Arabidopsis thaliana GH3.6 Indole-3-acetic acid-amido synthetase GH3.6 [Q9LSQ4]

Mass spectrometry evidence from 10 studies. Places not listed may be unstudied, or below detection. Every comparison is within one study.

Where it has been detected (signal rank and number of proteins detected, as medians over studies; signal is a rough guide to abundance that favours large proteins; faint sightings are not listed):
- cell suspension culture [rank 1700 of 4800 (1 study)]
- root [rank 2600 of 6100 (2 studies, 2400 to 2800)]
- seedling [rank 4100 of 6300 (2 studies, 3700 to 4500)]

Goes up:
- snap33-1 mutant vs wild type [12-day-old Arabidopsis thaliana seedlings]: 2× (n=3)
- var1-1 mutant vs wild type, under cold stress at 12 °C [whole Arabidopsis thaliana plants]: 3× (n=3)
- light-grown vs dark-grown [Arabidopsis thaliana cell suspension cultures]: 2× (n=4)
- carbon starvation vs control with carbon [Arabidopsis thaliana Col-0 plants]: 4.4× (n=4)

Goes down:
- 72 h white light vs 0 h (etiolated) [whole seedlings of Arabidopsis thaliana Col-0 grown 3 days in the dark]: 4.1× (n=3)

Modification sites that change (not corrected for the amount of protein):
- K598 ubiquitination (K-ε-GG) (Q9LSQ4): dexamethasone (10 µM, 6 h, VND7 induction) vs mock, in VND7-VP16-GR line [10-day-old Arabidopsis thaliana seedlings]: 1.9× lower (n=4)